# UL148 Membrane protein UL148, Human cytomegalovirus

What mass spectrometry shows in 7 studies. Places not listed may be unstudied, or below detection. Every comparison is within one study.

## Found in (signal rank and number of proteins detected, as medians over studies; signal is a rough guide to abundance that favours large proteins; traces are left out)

  HFFF2 cells (Homo sapiens with Human betaherpesvirus 5) [#310 of 6800 (1 study)]
  fibroblasts (Homo sapiens with human cytomegalovirus) [#1400 of 6600 (1 study)]
  HFFF-TERT fibroblasts (Homo sapiens with Human betaherpesvirus 5) [#2300 of 7000 (2 studies, 1100 to 3500)]
  HFFF-TERT fibroblasts (Homo sapiens with human cytomegalovirus) [#3100 of 7300 (1 study)]

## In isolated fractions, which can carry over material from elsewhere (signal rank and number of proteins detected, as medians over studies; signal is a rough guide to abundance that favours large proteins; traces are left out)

  virions (Human betaherpesvirus 5 with Homo sapiens) [#110 of 1800 (1 study)]

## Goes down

  HCMV lacking UL148 vs wild-type HCMV — cell surface of human HF-TERT fibroblasts infected with HCMV for 72 h — 23-fold (n=2)
  HCMV lacking UL148 and UL148D vs wild-type HCMV — cell surface of human HF-TERT fibroblasts infected with HCMV for 72 h — 14-fold (n=2)